**16:1-AMP**

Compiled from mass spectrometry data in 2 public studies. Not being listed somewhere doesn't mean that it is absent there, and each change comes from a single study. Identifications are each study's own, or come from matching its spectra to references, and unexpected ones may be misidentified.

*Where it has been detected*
* PANC-1 cells (Homo sapiens) | 2 studies
* MIA PaCa-2 cells (Homo sapiens) | 2 studies

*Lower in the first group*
* SCD1 knockdown vs non-targeting siRNA, in human MiaPaCa2 pancreatic cancer cells: 1.9-fold (n=3)
* gemcitabine-resistant vs parental control cells, both with non-targeting siRNA, in human MiaPaCa2 pancreatic cancer cells: 1.8-fold (n=3)